# Homo sapiens LMO3 (LIM domain only protein 3) [Q8TAP4]

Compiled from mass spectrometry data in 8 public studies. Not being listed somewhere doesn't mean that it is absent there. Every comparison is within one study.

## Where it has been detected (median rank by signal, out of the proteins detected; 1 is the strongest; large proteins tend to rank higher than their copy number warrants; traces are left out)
cortical plate  rank 820 of 2600 (1 study)
LPS141 cells  rank 2000 of 6600 (1 study)
iPSC-derived dopaminergic neurons  rank 2700 of 8800 (1 study)
NCI-H660 cells  rank 4600 of 9500 (1 study)
SH-SY5Y cells  rank 4600 of 7500 (1 study)
D283 Med cells  rank 6500 of 9600 (1 study)

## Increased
cortical organoids (IDMA medium) vs undifferentiated iPSCs [10-week cortical organoids differentiated from human induced pluripotent stem cells vs human induced pluripotent stem cells (UCLiOO017-A-1 line)]: quantified only in IDMA organoid (n=3)
cortical organoids (BrainPhys medium) vs undifferentiated iPSCs [10-week cortical organoids differentiated from human induced pluripotent stem cells vs human induced pluripotent stem cells (UCLiOO017-A-1 line)]: quantified only in BrainPhys organoid (n=3)
14 days of differentiation (PBS) vs undifferentiated [human neural stem cells differentiated in culture for 14 days vs human neural stem cells in culture]: 3.8x (n=3)

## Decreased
compound T (48 h) vs DMSO [human NCI-H660 cells]: 1.7x (n=3)

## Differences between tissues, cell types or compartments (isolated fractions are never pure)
cortical plate vs ventricular zone [microdissected layers of human developing neocortex]: 38x higher (n=4, technical repeats)